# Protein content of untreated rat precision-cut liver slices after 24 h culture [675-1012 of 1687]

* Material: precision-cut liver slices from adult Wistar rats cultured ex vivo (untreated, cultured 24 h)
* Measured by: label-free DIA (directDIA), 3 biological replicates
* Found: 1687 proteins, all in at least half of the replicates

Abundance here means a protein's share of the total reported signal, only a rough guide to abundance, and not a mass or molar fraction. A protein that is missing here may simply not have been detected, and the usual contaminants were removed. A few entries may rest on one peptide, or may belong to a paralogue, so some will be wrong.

| gene | accession | share (%) |
| --- | --- | --- |
| Psma7 | P48004 | 0.02 |
| Ctsd | P24268 | 0.02 |
| Rtn3 | Q6RJR6 | 0.02 |
| Pgls | P85971 | 0.02 |
| Fn1 | P04937 | 0.02 |
| Dars1 | P15178 | 0.02 |
| Fdxr | P56522 | 0.02 |
| Hibch | Q5XIE6 | 0.02 |
| Hint3 | Q8K3P7 | 0.02 |
| Cdc42 | Q8CFN2 | 0.02 |
| Scarb1 | P97943 | 0.02 |
| Lactb2 | Q561R9 | 0.019 |
| Adrm1 | Q9JMB5 | 0.019 |
| Hspb8 | Q9EPX0 | 0.019 |
| Dhfr | Q920D2 | 0.019 |
| Lpcat3 | Q5FVN0 | 0.019 |
| Rpl24 | P83732 | 0.019 |
| Lgmn | Q9R0J8 | 0.019 |
| Rap1b | Q62636 | 0.019 |
| Magt1 | O35777 | 0.019 |
| Uso1 | P41542 | 0.019 |
| Fdx1 | P24483 | 0.019 |
| Ube2v2 | Q7M767 | 0.019 |
| Hsd17b12 | Q6P7R8 | 0.019 |
| Ap2m1 | P84092 | 0.019 |
| Rnh1 | P29315 | 0.019 |
| Isoc1 | Q6I7R3 | 0.019 |
| Txnl1 | Q920J4 | 0.019 |
| Arcn1 | Q66H80 | 0.019 |
| Spr | P18297 | 0.019 |
| Cyp4v2 | A2RRT9 | 0.019 |
| Lss | P48450 | 0.018 |
| Dpp3 | O55096 | 0.018 |
| Cox7c | P80432 | 0.018 |
| Cops3 | Q68FW9 | 0.018 |
| Psma4 | P21670 | 0.018 |
| Entpd5 | Q6P6S9 | 0.018 |
| Tmed10 | Q63584 | 0.018 |
| Nherf1 | Q9JJ19 | 0.018 |
| Ptgr2 | Q5BK81 | 0.018 |
| Cyp1a2 | P04799 | 0.018 |
| Tomm22 | Q75Q41 | 0.018 |
| Psmc3 | Q63569 | 0.018 |
| Fdft1 | Q02769 | 0.018 |
| Ap2s1 | P62744 | 0.018 |
| Hsd17b8 | Q6MGB5 | 0.018 |
| Rps23 | P62268 | 0.018 |
| Calu | O35783 | 0.018 |
| Ddx39b | Q63413 | 0.018 |
| Hnrnpl | F1LQ48 | 0.018 |
| Psmd11 | F1LMZ8 | 0.017 |
| Lhpp | Q5I0D5 | 0.017 |
| Rpl32 | P62912 | 0.017 |
| Synj2bp | Q9WVJ4 | 0.017 |
| Eif6 | Q3KRD8 | 0.017 |
| C1qbp | O35796 | 0.017 |
| Glod4 | Q5I0D1 | 0.017 |
| Psme1 | Q63797 | 0.017 |
| Eif2s3y | C9WPN6 | 0.017 |
| Ddx4 | Q64060 | 0.017 |
| Apeh | P13676 | 0.017 |
| Anxa4 | P55260 | 0.017 |
| Ndrg2 | Q8VBU2 | 0.017 |
| Plbd1 | Q5U2V4 | 0.017 |
| Eif5a | Q3T1J1 | 0.017 |
| Atic | O35567 | 0.017 |
| Aprt | P36972 | 0.017 |
| Sec22b | Q4KM74 | 0.017 |
| Arpc5 | Q4KLF8 | 0.017 |
| Cept1 | Q6AXM5 | 0.017 |
| Ptgr1 | P97584 | 0.017 |
| Pyroxd2 | Q68FT3 | 0.017 |
| Tagln2 | Q5XFX0 | 0.017 |
| Hprt1 | P27605 | 0.017 |
| Fbl | P22509 | 0.017 |
| Atox1 | Q9WUC4 | 0.017 |
| Ap2b1 | P62944 | 0.017 |
| Dhcr24 | Q5BQE6 | 0.017 |
| Khsrp | Q99PF5 | 0.017 |
| Ilk | Q99J82 | 0.017 |
| Nln | P42676 | 0.017 |
| Tmem11 | B0BN86 | 0.017 |
| Bbox1 | Q9QZU7 | 0.016 |
| Mt-atp8 | P11608 | 0.016 |
| Dnajc3 | Q9R0T3 | 0.016 |
| Psmb6 | P28073 | 0.016 |
| Icam1 | Q00238 | 0.016 |
| Lrp1 | G3V928 | 0.016 |
| Tm9sf2 | Q66HG5 | 0.016 |
| Gcsh | Q5I0P2 | 0.016 |
| Iyd | Q5BK17 | 0.016 |
| Ctsz | Q9R1T3 | 0.016 |
| Ptbp1 | Q00438 | 0.016 |
| Lypla1 | P70470 | 0.016 |
| Sult1c1 | P50237 | 0.016 |
| Ghitm | Q5XIA8 | 0.016 |
| Hmgcs1 | P17425 | 0.016 |
| Scly | Q68FT9 | 0.016 |
| Gclc | P19468 | 0.016 |
| Ctsc | P80067 | 0.016 |
| Dync1h1 | P38650 | 0.016 |
| Kpnb1 | P52296 | 0.016 |
| Tmem126a | Q5HZA9 | 0.016 |
| Ywhab | P35213 | 0.016 |
| Vapa | Q9Z270 | 0.015 |
| Tubb3 | Q4QRB4 | 0.015 |
| Anpep | P15684 | 0.015 |
| Gamt | P10868 | 0.015 |
| Farsa | Q505J8 | 0.015 |
| Nsf | Q9QUL6 | 0.015 |
| Elavl1 | B5DF91 | 0.015 |
| Impa1 | P97697 | 0.015 |
| Vcl | P85972 | 0.015 |
| Pnpo | O88794 | 0.015 |
| Mt-nd5 | P11661 | 0.015 |
| Psmd13 | B0BN93 | 0.015 |
| Tamm41 | D3ZKT0 | 0.015 |
| Psmb7 | Q9JHW0 | 0.015 |
| Eif3e | Q641X8 | 0.015 |
| Abcc6 | O88269 | 0.015 |
| Tmed7 | D3ZTX0 | 0.015 |
| Aldh5a1 | P51650 | 0.015 |
| Rpl27a | P18445 | 0.015 |
| Rps19 | P17074 | 0.015 |
| Psmc2 | Q63347 | 0.015 |
| Steap4 | Q4V8K1 | 0.015 |
| Idh3a | Q99NA5 | 0.015 |
| Slc2a2 | P12336 | 0.015 |
| Rab14 | P61107 | 0.015 |
| Mug1 | Q03626 | 0.015 |
| Dync1li1 | Q9QXU8 | 0.015 |
| Cyp4a10 | P08516 | 0.015 |
| Vps29 | B2RZ78 | 0.015 |
| Gstm7 | P08009 | 0.015 |
| Tpp1 | Q9EQV6 | 0.015 |
| Srprb | Q4FZX7 | 0.015 |
| Cryz | Q6AYT0 | 0.015 |
| U2af1l4 | Q7TP17 | 0.015 |
| Ambp | Q64240 | 0.015 |
| Ufl1 | B2GV24 | 0.014 |
| Irgm | Q6AYC2 | 0.014 |
| Vars1 | Q04462 | 0.014 |
| Dpysl2 | P47942 | 0.014 |
| Scrn2 | Q6AYR8 | 0.014 |
| Copg1 | Q4AEF8 | 0.014 |
| Q642A4 | Q642A4 | 0.014 |
| Sult2a2 | P50235 | 0.014 |
| Slco1b2 | Q9QZX8 | 0.014 |
| Capzb | Q5XI32 | 0.014 |
| Cisd1 | B0K020 | 0.014 |
| Serpina3k | P05545 | 0.014 |
| Cyp3a1 | P04800 | 0.014 |
| Nxpe4 | Q5XI89 | 0.014 |
| Cyp2a2 | P15149 | 0.014 |
| Grpel1 | P97576 | 0.014 |
| Tm9sf4 | Q4KLL4 | 0.014 |
| Ctsb | P00787 | 0.014 |
| Srsf2 | Q6PDU1 | 0.014 |
| Etf1 | Q5U2Q7 | 0.014 |
| Pigr | P15083 | 0.014 |
| B2m | P07151 | 0.014 |
| Wars1 | Q6P7B0 | 0.014 |
| Pgrmc2 | Q5XIU9 | 0.014 |
| Dbi | P11030 | 0.014 |
| Ceacam1 | P16573 | 0.014 |
| Cyp3a9 | P51538 | 0.014 |
| Eif3i | B0BNA7 | 0.014 |
| Ybx1 | P62961 | 0.014 |
| Akr1b1 | P07943 | 0.014 |
| Rer1 | Q498C8 | 0.013 |
| Paics | P51583 | 0.013 |
| Gstt1 | Q01579 | 0.013 |
| Psmd2 | Q4FZT9 | 0.013 |
| Eif3a | Q1JU68 | 0.013 |
| Gchfr | P70552 | 0.013 |
| Orm1 | P02764 | 0.013 |
| Enpp1 | Q924C3 | 0.013 |
| Ndufa10 | Q561S0 | 0.013 |
| Prxl2a | Q6AXX6 | 0.013 |
| Lta4h | P30349 | 0.013 |
| Snx5 | B1H267 | 0.013 |
| Dnajb11 | Q6TUG0 | 0.013 |
| Man2a1 | P28494 | 0.013 |
| Sptbn2 | Q9QWN8 | 0.013 |
| Lasp1 | Q99MZ8 | 0.013 |
| Hnrnpa1 | P04256 | 0.013 |
| Emc3 | Q5U2V8 | 0.013 |
| Vps26a | Q6AY86 | 0.013 |
| Dnm1l | O35303 | 0.013 |
| Atp6v1b2 | P62815 | 0.013 |
| Atg3 | Q6AZ50 | 0.013 |
| Xylb | Q3MIF4 | 0.013 |
| Slc38a3 | Q9JHZ9 | 0.013 |
| Letm1 | Q5XIN6 | 0.013 |
| Myo1d | Q63357 | 0.013 |
| Mapre1 | Q66HR2 | 0.013 |
| Psme2 | Q63798 | 0.013 |
| Ndufb1 | P0DN35 | 0.013 |
| Anxa2 | Q07936 | 0.013 |
| Prkar1a | P09456 | 0.013 |
| Adh4 | Q64563 | 0.013 |
| Rpl35 | P17078 | 0.013 |
| Nat8f2 | P85118 | 0.012 |
| Psmc1 | P62193 | 0.012 |
| Vps4a | Q793F9 | 0.012 |
| Slc26a1 | P45380 | 0.012 |
| Aldh1a7 | P13601 | 0.012 |
| Tmem86b | B0BNF0 | 0.012 |
| Prss27 | Q6BEA2 | 0.012 |
| Pmpcb | Q03346 | 0.012 |
| Jup | Q6P0K8 | 0.012 |
| Lipa | Q64194 | 0.012 |
| Tram1 | Q5XI41 | 0.012 |
| Psmb3 | P40112 | 0.012 |
| Elovl5 | Q920L7 | 0.012 |
| Magoh | Q27W02 | 0.012 |
| Mt-cyb | P00159 | 0.012 |
| F11r | Q9JHY1 | 0.012 |
| Pcyox1 | Q99ML5 | 0.012 |
| Ppp2r1b | Q4QQT4 | 0.012 |
| Ier3ip1 | P85007 | 0.012 |
| Eif3c | B5DFC8 | 0.012 |
| Pa2g4 | Q6AYD3 | 0.012 |
| St6gal1 | P13721 | 0.012 |
| Thnsl2 | Q5M7T9 | 0.012 |
| Sdhd | Q6PCT8 | 0.012 |
| Spryd4 | Q4FZT8 | 0.012 |
| Ywhah | P68511 | 0.012 |
| Epb41l4b | B2RYE5 | 0.012 |
| Rmdn3 | Q66H15 | 0.012 |
| Nfs1 | Q99P39 | 0.012 |
| Emc2 | B0BNG0 | 0.012 |
| Flot2 | Q9Z2S9 | 0.012 |
| Pafah1b2 | O35264 | 0.012 |
| Itih3 | Q63416 | 0.012 |
| Pdcd6ip | Q9QZA2 | 0.012 |
| Pmpca | P20069 | 0.012 |
| Pdk1 | Q63065 | 0.012 |
| Ddb1 | Q9ESW0 | 0.012 |
| Rab21 | Q6AXT5 | 0.012 |
| Gls2 | P28492 | 0.012 |
| Lamp2 | P17046 | 0.012 |
| Myadm | Q6VBQ5 | 0.012 |
| Nqo1 | P05982 | 0.011 |
| Syncrip | Q7TP47 | 0.011 |
| Cmas | P69060 | 0.011 |
| Ccdc47 | Q5U2X6 | 0.011 |
| Itpa | D3ZW55 | 0.011 |
| As3mt | Q8VHT6 | 0.011 |
| Kif1c | O35787 | 0.011 |
| Naxe | B0BNM1 | 0.011 |
| Tomm40 | Q75Q40 | 0.011 |
| Carhsp1 | Q9WU49 | 0.011 |
| Lypla2 | Q9QYL8 | 0.011 |
| Clic4 | Q9Z0W7 | 0.011 |
| Oplah | P97608 | 0.011 |
| Stbd1 | Q5FVN1 | 0.011 |
| Gnai2 | P04897 | 0.011 |
| St13 | P50503 | 0.011 |
| Slc25a42 | P0C546 | 0.011 |
| Slc67a1 | Q6AY78 | 0.011 |
| Ncln | Q5XIA1 | 0.011 |
| Gys2 | P17625 | 0.011 |
| Rars1 | P40329 | 0.011 |
| Yars1 | Q4KM49 | 0.011 |
| Dnm2 | P39052 | 0.011 |
| Psmd1 | O88761 | 0.011 |
| Prkar2a | P12368 | 0.011 |
| Mtdh | Q9Z1W6 | 0.011 |
| Ostf1 | Q6P686 | 0.011 |
| Rlc-a/Myl12b | P13832 | 0.011 |
| Glrx3 | Q9JLZ1 | 0.011 |
| Rps17 | P04644 | 0.011 |
| Ufm1 | Q5BJP3 | 0.011 |
| Coq5 | Q4G064 | 0.011 |
| Snx3 | Q5U211 | 0.011 |
| Tollip | A2RUW1 | 0.011 |
| Ociad1 | Q5XIG4 | 0.011 |
| Hexa | Q641X3 | 0.011 |
| Nme1 | Q05982 | 0.011 |
| G6pdx | P05370 | 0.011 |
| Arpc1a | Q99PD4 | 0.011 |
| Ces1e | Q63108 | 0.011 |
| Abcb7 | Q704E8 | 0.011 |
| Ptges3 | P83868 | 0.011 |
| Kars1 | Q5XIM7 | 0.011 |
| Gpam | P97564 | 0.011 |
| Ppid | Q6DGG0 | 0.01 |
| Xpnpep1 | O54975 | 0.01 |
| Tor1aip2 | Q6P752 | 0.01 |
| Ctbs | Q01460 | 0.01 |
| Mt-nd2 | P11662 | 0.01 |
| Preb | Q9WTV0 | 0.01 |
| Bgn | P47853 | 0.01 |
| Mybbp1a | O35821 | 0.01 |
| Rbbp7 | Q71UF4 | 0.01 |
| Ctnnb1 | Q9WU82 | 0.01 |
| Eif4h | Q5XI72 | 0.01 |
| Mt-nd3 | P05506 | 0.01 |
| Rpl23a | P62752 | 0.01 |
| Cyp4f1 | P33274 | 0.01 |
| Arpc5l | A1L108 | 0.01 |
| Arf6 | P62332 | 0.01 |
| Lcn2 | P30152 | 0.01 |
| Acy3 | Q5M876 | 0.01 |
| Sqle | P52020 | 0.01 |
| Enpp3 | P97675 | 0.01 |
| Rmdn1 | Q4G069 | 0.01 |
| Adi1 | Q562C9 | 0.01 |
| Nsfl1c | O35987 | 0.01 |
| Crym | Q9QYU4 | 0.01 |
| Ddx21 | Q3B8Q1 | 0.0099 |
| Ugt1a7 | Q64633 | 0.0099 |
| Arpc2 | P85970 | 0.0099 |
| Scarb2 | P27615 | 0.0099 |
| Urod | P32362 | 0.0098 |
| Ermp1 | Q6UPR8 | 0.0098 |
| Dhrs7b | Q5RJY4 | 0.0098 |
| Ggcx | O88496 | 0.0098 |
| Rab8a | P35280 | 0.0098 |
| Ola1 | A0JPJ7 | 0.0097 |
| Gpnmb | Q6P7C7 | 0.0097 |
| Serpina3l | P05544 | 0.0097 |
| Coro1b | O89046 | 0.0097 |
| Gmps | Q4V7C6 | 0.0097 |
| Tpt1 | P63029 | 0.0097 |
| Pdk2 | Q64536 | 0.0097 |
| Npm1 | P13084 | 0.0097 |
| F2 | P18292 | 0.0096 |
| Cbr4 | Q7TS56 | 0.0096 |
| Rtcb | Q6AYT3 | 0.0096 |
| Maip1 | Q6AY04 | 0.0096 |
| Ndufs4 | Q5XIF3 | 0.0095 |
| Timm44 | O35094 | 0.0095 |
| Ppif | P29117 | 0.0095 |
| Tomm70 | Q75Q39 | 0.0094 |
| Prpf19 | Q9JMJ4 | 0.0094 |
| Tymp | Q5FVR2 | 0.0094 |